## nol7 Nucleolar protein 7 in Danio rerio [F1QS46]

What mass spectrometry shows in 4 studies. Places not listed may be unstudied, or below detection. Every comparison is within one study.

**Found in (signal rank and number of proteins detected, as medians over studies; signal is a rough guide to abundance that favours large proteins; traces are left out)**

- liver; #2100 of 5200 (1 study)
- larval trunk; #3500 of 5700 (1 study)
- embryo; #4400 of 7700 (1 study)
- PAC2 cells; #4300 of 6400 (1 study)

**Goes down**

- day 28 (late stationary phase) vs day 4 (early exponential phase) — zebrafish PAC2 embryonic cell line cultured cells — 2.3-fold (n=3)
- day 18 (early stationary phase) vs day 7 (mid-exponential phase) — zebrafish PAC2 embryonic cell line cultured cells — 2.1-fold (n=3)